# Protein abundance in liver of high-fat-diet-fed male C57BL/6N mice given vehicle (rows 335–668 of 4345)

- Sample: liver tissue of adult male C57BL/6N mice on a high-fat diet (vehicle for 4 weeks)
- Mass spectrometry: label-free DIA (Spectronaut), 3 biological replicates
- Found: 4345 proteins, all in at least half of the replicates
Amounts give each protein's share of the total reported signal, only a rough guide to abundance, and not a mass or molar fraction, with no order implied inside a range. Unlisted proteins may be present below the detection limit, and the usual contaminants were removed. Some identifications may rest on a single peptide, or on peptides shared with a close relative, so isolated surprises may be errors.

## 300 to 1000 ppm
gene name	protein name
Abcd3	ATP-binding cassette sub-family D member 3
Acad11	Acyl-CoA dehydrogenase family member 11
Acat3	Acetyl-Coenzyme A acetyltransferase 3
Acly	ATP-citrate synthase
Acot13	Acyl-coenzyme A thioesterase 13
Acox2	Peroxisomal acyl-coenzyme A oxidase 2
Acp1	Low molecular weight phosphotyrosine protein phosphatase
Actn4	Alpha-actinin-4
Agl	Glycogen debranching enzyme
Agmat	Guanidino acid hydrolase, mitochondrial
Agxt	Alanine--glyoxylate aminotransferase
Agxt2	Alanine--glyoxylate aminotransferase 2, mitochondrial
Aifm1	Apoptosis-inducing factor 1, mitochondrial
Ak3	GTP:AMP phosphotransferase AK3, mitochondrial
Akr1c13	Aldo-keto reductase family 1 member C13
Akr7a2	Aflatoxin B1 aldehyde reductase member 2
Alad	Delta-aminolevulinic acid dehydratase
Aldh1a7	Aldehyde dehydrogenase, cytosolic 1
Amacr	Alpha-methylacyl-CoA racemase
Anp32a	Acidic leucine-rich nuclear phosphoprotein 32 family member A
Anxa4	Annexin A4
Arf3/Arf1	ADP-ribosylation factor 3
Aspdh	Aspartate dehydrogenase domain-containing protein
Atox1	Copper transport protein ATOX1
Atp1a1	Sodium/potassium-transporting ATPase subunit alpha-1
Atp5f1d	ATP synthase F(1) complex subunit delta, mitochondrial
Atp5me	ATP synthase F(0) complex subunit e, mitochondrial
Atp5mg	ATP synthase F(0) complex subunit g, mitochondrial
Atp5pb	ATP synthase peripheral stalk subunit b, mitochondrial
Blvrb	Flavin reductase (NADPH)
C3	Complement C3
Ca2	Carbonic anhydrase 2
Canx	Calnexin
Cbr1	Carbonyl reductase [NADPH] 1
Cbs	Cystathionine beta-synthase
Cct8	T-complex protein 1 subunit theta
Ces2a	Pyrethroid hydrolase Ces2a
Ces2b	Carboxylic ester hydrolase
Cfl1	Cofilin-1
Chchd3	MICOS complex subunit Mic19
Chdh	Choline dehydrogenase, mitochondrial
Cisd1	CDGSH iron-sulfur domain-containing protein 1
Cltc	Clathrin heavy chain 1
Cmbl	Carboxymethylenebutenolidase homolog
Cmpk1	UMP-CMP kinase
Cndp2	Cytosolic non-specific dipeptidase
Col1a2	Collagen alpha-2(I) chain
Comt	Catechol O-methyltransferase
Cpt1a	Carnitine O-palmitoyltransferase 1, liver isoform
Cpt2	Carnitine O-palmitoyltransferase 2, mitochondrial
Csad	Cysteine sulfinic acid decarboxylase
Ctsb	Cathepsin B
Cyp1a2	Cytochrome P450 1A2
Cyp2a12	Cytochrome P450 2A12
Cyp2c50	Cytochrome P450 2C50
Cyp2c54	Cytochrome P450 2C54
Cyp2d22	Cytochrome P450
Cyp2f2	Cytochrome P450 2F2
Dbt	Lipoamide acyltransferase component of branched-chain alpha-keto acid dehydrogenase complex, mitochondrial
Ddah1	N(G),N(G)-dimethylarginine dimethylaminohydrolase 1
Ddost	Dolichyl-diphosphooligosaccharide--protein glycosyltransferase 48 kDa subunit
Decr2	Peroxisomal 2,4-dienoyl-CoA reductase [(3E)-enoyl-CoA-producing]
Dhdh	Trans-1,2-dihydrobenzene-1,2-diol dehydrogenase
Dhrs1	Dehydrogenase/reductase SDR family member 1
Dhrs4	Dehydrogenase/reductase SDR family member 4
Dhx9	ATP-dependent RNA helicase A
Dlat	Dihydrolipoyllysine-residue acetyltransferase component of pyruvate dehydrogenase complex, mitochondrial
Dpyd	Dihydropyrimidine dehydrogenase [NADP(+)]
Dpys	Dihydropyrimidinase
Ech1	Delta(3,5)-Delta(2,4)-dienoyl-CoA isomerase, mitochondrial
Eci2	Enoyl-CoA delta isomerase 2
Eef1d	Elongation factor 1-delta
Eif4a1	Eukaryotic initiation factor 4A-I
Eif4a2	Eukaryotic initiation factor 4A-II
Ephx1	Epoxide hydrolase 1
Fdps	Farnesyl pyrophosphate synthase
Fga	Fibrinogen alpha chain
Fgg	Fibrinogen gamma chain
Fh	Fumarate hydratase, mitochondrial
Fmo1	Flavin-containing monooxygenase 1
Ftl1	Ferritin
Galk1	Galactokinase
Galm	Galactose mutarotase
Gapdhrt	Glyceraldehyde-3-phosphate dehydrogenase
Gatd3	Glutamine amidotransferase-like class 1 domain-containing protein 3, mitochondrial
Gclc	Glutamate--cysteine ligase catalytic subunit
Gclm	Glutamate--cysteine ligase regulatory subunit
Gdi2	Rab GDP dissociation inhibitor beta
Gnas	GNAS complex locus
Gpd1l	Glycerol-3-phosphate dehydrogenase 1-like protein
Gstk1	Glutathione S-transferase kappa 1
Gsto1	Glutathione S-transferase omega-1
Gstt2	Glutathione S-transferase theta-2
Gstt3	Glutathione S-transferase theta-3
H1-0	Histone H1.0
Hacl1	2-hydroxyacyl-CoA lyase 1
Hagh	Hydroxyacylglutathione hydrolase, mitochondrial
Hal	Histidine ammonia-lyase
Hdlbp	Vigilin
Hebp1	Heme-binding protein 1
Hibadh	3-hydroxyisobutyrate dehydrogenase, mitochondrial
Hint2	Adenosine 5'-monophosphoramidase HINT2
Hnrnpa3	Heterogeneous nuclear ribonucleoprotein A3
Hnrnpd	Heterogeneous nuclear ribonucleoprotein D0
Hnrnpk	Heterogeneous nuclear ribonucleoprotein K
Hnrnpu	Heterogeneous nuclear ribonucleoprotein U
Hpx	Hemopexin
Hsd17b13	17-beta-hydroxysteroid dehydrogenase 13
Hsd17b8	(3R)-3-hydroxyacyl-CoA dehydrogenase
Hsd3b3	3 beta-hydroxysteroid dehydrogenase/Delta 5-->4-isomerase type 3
Hsp90aa1	Heat shock protein HSP 90-alpha
Hspa2	Heat shock-related 70 kDa protein 2
Idh2	Isocitrate dehydrogenase [NADP], mitochondrial
Isoc2a	Isochorismatase domain-containing protein 2A
Keg1	Glycine N-acyltransferase-like protein Keg1
Kmo	Kynurenine 3-monooxygenase
Kynu	Kynureninase
Lamp2	Lysosome-associated membrane glycoprotein 2
Lcp1	Plastin-2
Ldhd	Probable D-lactate dehydrogenase, mitochondrial
Lgals9	Galectin-9
Lmna	Prelamin-A/C
Lrrc59	Leucine-rich repeat-containing protein 59
Macroh2a1	Core histone macro-H2A.1
Mettl26	Methyltransferase-like 26
Mpc1	Mitochondrial pyruvate carrier 1
Mtarc1	Mitochondrial amidoxime-reducing component 1
Mtch2	Mitochondrial carrier homolog 2
Myl6	Myosin light polypeptide 6
Naprt	Nicotinate phosphoribosyltransferase
Nat8f1	N-acetyltransferase 8 (GCN5-related) family member 1
Nat8f2	N-acetyltransferase family 8 member 2
Ndufa2	NADH dehydrogenase [ubiquinone] 1 alpha subcomplex subunit 2
Ndufb3	NADH dehydrogenase [ubiquinone] 1 beta subcomplex subunit 3
Ndufc2	NADH dehydrogenase [ubiquinone] 1 subunit C2
Ndufs1	NADH-ubiquinone oxidoreductase 75 kDa subunit, mitochondrial
Nherf1	Na(+)/H(+) exchange regulatory cofactor NHE-RF1
Nit2	Omega-amidase NIT2
Nme2	Nucleoside diphosphate kinase B
Oat	Ornithine aminotransferase, mitochondrial
Ogdh	2-oxoglutarate dehydrogenase complex component E1
Pa2g4	Proliferation-associated protein 2G4
Pbld2	Phenazine biosynthesis-like domain-containing protein 2
Pcbp1	Poly(rC)-binding protein 1
Pcbp2	Poly(rC)-binding protein 2
Pcca	Propionyl-CoA carboxylase alpha chain, mitochondrial
Pccb	Propionyl-CoA carboxylase beta chain, mitochondrial
Pck1	Phosphoenolpyruvate carboxykinase, cytosolic [GTP]
Pcyt2	Ethanolamine-phosphate cytidylyltransferase
Pdhb	Pyruvate dehydrogenase E1 component subunit beta, mitochondrial
Pdia4	Protein disulfide-isomerase A4
Pdia6	Protein disulfide-isomerase A6
Pebp1	Phosphatidylethanolamine-binding protein 1
Pecr	Peroxisomal trans-2-enoyl-CoA reductase
Pgls	6-phosphogluconolactonase
Pgrmc2	Membrane-associated progesterone receptor component 2
Phyh	Phytanoyl-CoA dioxygenase, peroxisomal
Pipox	Peroxisomal sarcosine oxidase
Pkm	Pyruvate kinase PKM
Pnpo	Pyridoxine-5'-phosphate oxidase
Ppib	Peptidyl-prolyl cis-trans isomerase B
Prdx2	Peroxiredoxin-2
Prkcsh	Glucosidase 2 subunit beta
Psma1	Proteasome subunit alpha type-1
Psma4	Proteasome subunit alpha type-4
Psma5	Proteasome subunit alpha type-5
Psma7	Proteasome subunit alpha type-7
Psme1	Proteasome activator complex subunit 1
Pzp	Pregnancy zone protein
Ran	GTP-binding nuclear protein Ran
Rdx	Radixin
Rnh1	Ribonuclease inhibitor
Rpl10	Large ribosomal subunit protein uL16
Rpl10a	Ribosomal protein
Rpl11	Large ribosomal subunit protein uL5
Rpl12	Large ribosomal subunit protein uL11
Rpl13a	Large ribosomal subunit protein uL13
Rpl14	Large ribosomal subunit protein eL14
Rpl22	Large ribosomal subunit protein eL22
Rpl23	Large ribosomal subunit protein uL14
Rpl23a	Large ribosomal subunit protein uL23
Rpl24	Large ribosomal subunit protein eL24
Rpl27	Large ribosomal subunit protein eL27
Rpl28	Large ribosomal subunit protein eL28
Rpl3	Large ribosomal subunit protein uL3
Rpl31	Large ribosomal subunit protein eL31
Rpl35	Large ribosomal subunit protein uL29
Rpl35a	Large ribosomal subunit protein eL33
Rpl36	Large ribosomal subunit protein eL36
Rpl38	Large ribosomal subunit protein eL38
Rpl7	Large ribosomal subunit protein uL30
Rplp0	Large ribosomal subunit protein uL10
Rplp1	Large ribosomal subunit protein P1
Rpn1	Dolichyl-diphosphooligosaccharide--protein glycosyltransferase subunit 1
Rps10	Small ribosomal subunit protein eS10
Rps11	Small ribosomal subunit protein uS17
Rps12	Small ribosomal subunit protein eS12
Rps16	Small ribosomal subunit protein uS9
Rps2	Small ribosomal subunit protein uS5
Rps21	Small ribosomal subunit protein eS21
Rps26	Small ribosomal subunit protein eS26
Rps28	Small ribosomal subunit protein eS28
Rps5	Small ribosomal subunit protein uS7
Rps8	Small ribosomal subunit protein eS8
Rpsa	Small ribosomal subunit protein uS2
Samm50	Sorting and assembly machinery component 50 homolog
Sar1b	Small COPII coat GTPase SAR1B
Sds	L-serine dehydratase/L-threonine deaminase
Sec61b	Protein transport protein Sec61 subunit beta
Selenbp1	Methanethiol oxidase
Sephs2	Selenide, water dikinase 2
Serpina1d	Alpha-1-antitrypsin 1-4
Serpina3k	Serine (or cysteine) peptidase inhibitor, clade A, member 3K
Slc25a1	Tricarboxylate transport protein, mitochondrial
Slc25a10	Mitochondrial dicarboxylate carrier
Slc25a15	Mitochondrial ornithine transporter 1
Slc27a5	Long-chain fatty acid transport protein 5
Snd1	Staphylococcal nuclease domain-containing protein 1
Sod2	Superoxide dismutase [Mn], mitochondrial
Spr	Sepiapterin reductase
Sptbn5	Spectrin beta, non-erythrocytic 5
Srsf1	Serine/arginine-rich splicing factor 1
Stard10	START domain-containing protein 10
Sucla2	Succinate--CoA ligase [ADP-forming] subunit beta, mitochondrial
Sult1d1	Sulfotransferase 1 family member D1
Suox	Sulfite oxidase, mitochondrial
Taldo1	Transaldolase
Tecr	Very-long-chain enoyl-CoA reductase
Tmem205	Transmembrane protein 205
Tmsb4x	Thymosin beta-4
Tpm1	Tropomyosin alpha-1 chain
Tpm3	Tropomyosin alpha-3 chain
Ttc38	Tetratricopeptide repeat protein 38
Ttpa	Alpha-tocopherol transfer protein
Tubb2a	Tubulin beta-2A chain
Tufm	Elongation factor Tu, mitochondrial
Uba1	Ubiquitin-like modifier-activating enzyme 1
Ube2v1	Ubiquitin-conjugating enzyme E2 variant 1
Ugdh	UDP-glucose 6-dehydrogenase
Ugt2b1	UDP-glucuronosyltransferase
Uqcrb	Cytochrome b-c1 complex subunit 7
Uqcrh	Cytochrome b-c1 complex subunit 6, mitochondrial
Uqcrq	Cytochrome b-c1 complex subunit 8
Vapa	Vesicle-associated membrane protein-associated protein A
Vdac1	Non-selective voltage-gated ion channel VDAC1
Vwa8	von Willebrand factor A domain-containing protein 8
Xdh	Xanthine dehydrogenase/oxidase

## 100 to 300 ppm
symbol	description
Acad8	Isobutyryl-CoA dehydrogenase, mitochondrial
Acbd5	Acyl-CoA-binding domain-containing protein 5
Acot2	Acyl-coenzyme A thioesterase 2, mitochondrial
Actr2	Actin-related protein 2
Actr3	Actin-related protein 3
Acy3	N-acyl-aromatic-L-amino acid amidohydrolase (carboxylate-forming)
Akr1c19	Aldo-keto reductase family 1, member C19
Akr1d1	Aldo-keto reductase family 1 member D1
Aldh1b1	Aldehyde dehydrogenase X, mitochondrial
Aldh5a1	Succinate-semialdehyde dehydrogenase, mitochondrial
Asgr1	Asialoglycoprotein receptor 1
Baat	Bile acid-CoA:amino acid N-acyltransferase
Bbox1	Gamma-butyrobetaine dioxygenase
Bckdhb	2-oxoisovalerate dehydrogenase subunit beta, mitochondrial
C1qbp	Complement component 1 Q subcomponent-binding protein, mitochondrial
Capza2	F-actin-capping protein subunit alpha-2
Ces2e	Pyrethroid hydrolase Ces2e
Clybl	Citramalyl-CoA lyase, mitochondrial
Coasy	Bifunctional coenzyme A synthase
Cox7c	Cytochrome c oxidase subunit 7C, mitochondrial
Cyp2a5	Cytochrome P450
Dars1	Aspartate--tRNA ligase, cytoplasmic
Ebp	3-beta-hydroxysteroid-Delta(8),Delta(7)-isomerase
Eef1b	Elongation factor 1-beta
Eftud2	116 kDa U5 small nuclear ribonucleoprotein component
Eif4a3	Eukaryotic initiation factor 4A-III
Fabp2	Fatty acid-binding protein, intestinal
Fkbp2	Peptidyl-prolyl cis-trans isomerase FKBP2
Fxyd1	Phospholemman
Gamt	Guanidinoacetate N-methyltransferase
Ganab	Neutral alpha-glucosidase AB
Gc	Vitamin D-binding protein
Gckr	Glucokinase regulatory protein
Gk	Glycerol kinase
Glyctk	Glycerate kinase
Gm4952	Glycine N-acyltransferase-like protein
Gpi	Glucose-6-phosphate isomerase
Hnrnpab	Heterogeneous nuclear ribonucleoprotein A/B
Hrg	Histidine-rich glycoprotein
Iah1	Isoamyl acetate-hydrolyzing esterase 1 homolog
Lactb2	Endoribonuclease LACTB2
Lman1	Protein ERGIC-53
Mpc2	Mitochondrial pyruvate carrier 2
Mpst	3-mercaptopyruvate sulfurtransferase
Ncl	Nucleolin
Ndufa10	NADH dehydrogenase [ubiquinone] 1 alpha subcomplex subunit 10, mitochondrial
Ndufa7	NADH dehydrogenase [ubiquinone] 1 alpha subcomplex subunit 7
Ndufb10	NADH dehydrogenase [ubiquinone] 1 beta subcomplex subunit 10
Ndufs3	NADH dehydrogenase [ubiquinone] iron-sulfur protein 3, mitochondrial
Ndufv1	NADH dehydrogenase [ubiquinone] flavoprotein 1, mitochondrial
Ndufv2	NADH dehydrogenase [ubiquinone] flavoprotein 2, mitochondrial
Nnt	NAD(P) transhydrogenase, mitochondrial
Pabpc1	Polyadenylate-binding protein 1
Pnp	Purine nucleoside phosphorylase
Pon1	Serum paraoxonase/arylesterase 1
Ppid	Peptidyl-prolyl cis-trans isomerase D
Psma3	Proteasome subunit alpha type-3
Psmc1	26S proteasome regulatory subunit 4
Ptges3	Prostaglandin E synthase 3
Rack1	Small ribosomal subunit protein RACK1
Rpl21	Large ribosomal subunit protein eL21
Rpl29	Large ribosomal subunit protein eL29
Rpl30	Large ribosomal subunit protein eL30
Rpl5	Large ribosomal subunit protein uL18
Rpl9	Large ribosomal subunit protein uL6
Rps15	Small ribosomal subunit protein uS19
Rps17	Small ribosomal subunit protein eS17
Rps7	Small ribosomal subunit protein eS7
Sar1a	small monomeric GTPase
Sec61a1	Protein transport protein Sec61 subunit alpha isoform 1
Slc10a1	Hepatic sodium/bile acid cotransporter
Slc25a11	Mitochondrial 2-oxoglutarate/malate carrier protein
Slc25a22	Mitochondrial glutamate carrier 1
Slco1b2	Solute carrier organic anion transporter family member 1B2
St13	Hsc70-interacting protein
Stt3a	Dolichyl-diphosphooligosaccharide--protein glycosyltransferase subunit STT3A
Tgm2	Protein-glutamine gamma-glutamyltransferase 2
Timm13	Mitochondrial import inner membrane translocase subunit Tim13
Tmt1a	Methyltransferase like 7A1
Trap1	Heat shock protein 75 kDa, mitochondrial
Txnl1	Thioredoxin-like protein 1
Ube2n	Ubiquitin-conjugating enzyme E2 N
Ugt1a6	UDP-glucuronosyltransferase 1A6
Ugt3a2	UDP-glucuronosyltransferase 3A2
Upb1	Beta-ureidopropionase
Uqcr10	Cytochrome b-c1 complex subunit 9
Vdac2	Non-selective voltage-gated ion channel VDAC2